# Rat left ventricle 4 hours after 13.5-minute ischemia-reperfusion: preconditioned versus non-preconditioned

Rats underwent 13.5 minutes of left anterior descending coronary occlusion followed by reperfusion, either with or without two preceding 5-minute ischemia-reperfusion cycles (ischemic preconditioning). Left ventricular tissue was collected 4 hours after reperfusion. Preconditioning is a classic way to make the heart more resistant to a subsequent ischemic insult.

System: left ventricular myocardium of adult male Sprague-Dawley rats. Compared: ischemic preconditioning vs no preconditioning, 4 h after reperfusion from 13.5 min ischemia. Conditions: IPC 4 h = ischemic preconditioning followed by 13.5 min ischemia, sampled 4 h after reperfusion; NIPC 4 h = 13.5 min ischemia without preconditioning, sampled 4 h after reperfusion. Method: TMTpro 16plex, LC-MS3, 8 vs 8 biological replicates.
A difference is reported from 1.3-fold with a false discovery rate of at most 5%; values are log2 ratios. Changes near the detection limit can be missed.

Of 3267 proteins tested, 2 were higher and 35 lower in “IPC 4 h” than in “NIPC 4 h”.

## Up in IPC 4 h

| gene | name | log2 ratio | same direction in |
| --- | --- | --- | --- |
| Prodh1 | Proline dehydrogenase | +1.0 | 8/8 |
| Serhl2 | Serine hydrolase-like 2 | +0.5 | 8/8 |

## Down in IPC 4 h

| gene name | protein name | log2 ratio | same direction in |
| --- | --- | --- | --- |
| C4bpa | C4b-binding protein alpha chain | -2.0 | 4/4 |
| Pf4 | Platelet factor 4 | -2.0 | 8/8 |
| Q7M075 | Glycoprotein IIb | -2.0 | 8/8 |
| Itgb3 | Integrin beta | -1.7 | 8/8 |
| Thbs1 | Thrombospondin 1 | -1.7 | 8/8 |
| Fgb | Fibrinogen beta chain | -1.6 | 8/8 |
| Fermt3 | FERM domain-containing kindlin 3 | -1.6 | 8/8 |
| Fga | Fibrinogen alpha chain | -1.5 | 8/8 |
| Fgg | Fibrinogen gamma chain | -1.5 | 8/8 |
| Hp | Haptoglobin | -1.4 | 8/8 |
| Serpina10 | Protein Z-dependent protease inhibitor | -1.3 | 8/8 |
| Plg | Plasminogen | -1.2 | 7/8 |
| Apoc1 | Apolipoprotein C-I | -1.2 | 8/8 |
| Cpb2 | Carboxypeptidase B2 | -1.0 | 8/8 |
| Apoh | Beta-2-glycoprotein 1 | -1.0 | 7/8 |
| Tubb1 | Tubulin beta chain | -1.0 | 8/8 |
| C4a | Complement C4A | -1.0 | 7/8 |
| LOC500183 | LOC500183 protein | -1.0 | 8/8 |
| Fn1 | Fibronectin | -1.0 | 8/8 |
| Hrg | Histidine-rich glycoprotein | -0.9 | 8/8 |
| LOC100361907 | Cfh protein | -0.9 | 8/8 |
| Apoe | Apolipoprotein E | -0.9 | 8/8 |
| Apoc2 | Apolipoprotein C-II | -0.9 | 8/8 |
| Itih4 | Inter alpha-trypsin inhibitor, heavy chain 4 | -0.9 | 7/8 |
| Fetub | Fetuin-B | -0.9 | 7/8 |
| Stom | Stomatin | -0.8 | 8/8 |
| C5 | Complement C5 | -0.8 | 7/8 |
| F13a1 | Protein-glutamine gamma-glutamyltransferase | -0.8 | 8/8 |
| ENSRNOG00000063148 | Ig-like domain-containing protein | -0.8 | 8/8 |
| Rarres2 | Retinoic acid receptor responder 2 | -0.8 | 4/4 |
| Q63581 | Cystatin kininogen-type domain-containing protein | -0.7 | 8/8 |
| C8a | Complement C8 alpha chain | -0.7 | 7/8 |
| C1qb | Adiponectin a | -0.7 | 8/8 |
| Apob | Apolipoprotein B-100 | -0.7 | 8/8 |
| Cotl1 | Coactosin-like protein | -0.7 | 7/8 |

Lower levels in preconditioned hearts concern platelet proteins (platelet factor 4, glycoprotein IIb, integrin beta-3, kindlin-3, thrombospondin-1, beta-1 tubulin), fibrinogen chains, plasminogen, complement components and apolipoproteins. These are largely blood-borne, so the difference most likely reflects less platelet deposition and plasma leakage into preconditioned myocardium rather than changes within cardiomyocytes.